Title: GPATCH3 G patch domain-containing protein 3, Homo sapiens [Q96I76]

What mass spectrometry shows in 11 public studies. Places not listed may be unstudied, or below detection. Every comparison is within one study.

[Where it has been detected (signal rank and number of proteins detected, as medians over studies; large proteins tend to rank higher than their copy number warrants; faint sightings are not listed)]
blastocyst: no. 1600 of 5800 (1 study)
SEM cells: no. 3300 of 8100 (1 study)
HCT116 cells: no. 4200 of 11000 (1 study)
MCF-7 cells: no. 4100 of 7800 (1 study)
HEK293T cells: no. 4500 of 7300 (1 study)

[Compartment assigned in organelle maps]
nucleus: NCI-H1975 cells, NCI-H2009 cells

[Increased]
human HCT116 cells with auxin-inducible degron-tagged UPF1 | auxin-induced UPF1 depletion (15 h) vs DMSO | 1.5× (n=5)
human HCT116 cells with auxin-inducible degron-tagged UPF1 | auxin-induced UPF1 depletion (24 h) vs DMSO | 1.9× (n=4)
human HT-1080 fibrosarcoma cells | elesclomol with CuCl2 vs vehicle (DMSO) | 1.4× (n=3)
human Ff-I01 iPSCs differentiated into hepatocyte-like cells in 2D culture | day 9 of differentiation vs day 0 iPSCs | 12× (n=3)
human Ff-I01 iPSCs differentiated into hepatocyte-like cells in 2D culture | day 11 of differentiation vs day 0 iPSCs | 37× (n=3)
human Ff-I01 iPSCs differentiated into hepatocyte-like cells in 2D culture | day 13 of differentiation vs day 0 iPSCs | 25× (n=3)
human Ff-I01 iPSCs differentiated into hepatocyte-like cells in 2D culture | day 17 of differentiation vs day 0 iPSCs | 26× (n=2)
human Ff-I01 iPSCs differentiated into hepatocyte-like cells in 2D culture | day 21 of differentiation vs day 0 iPSCs | 9.6× (n=3)

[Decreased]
human HEK293T cells | chronic heat stress 39 °C for 1 day vs 37 °C, wild type | 8× (n=3)
human HEK293T cells | chronic heat stress 39 °C for 4 days vs 37 °C, Hsp90α knockout | 1.7× (n=3)

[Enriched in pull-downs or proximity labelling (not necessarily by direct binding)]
immunoprecipitates from cultured human cells carrying a control Renilla sgRNA | DHX15 pull-down vs control IgG | quantified only in DHX15 IP (n=3)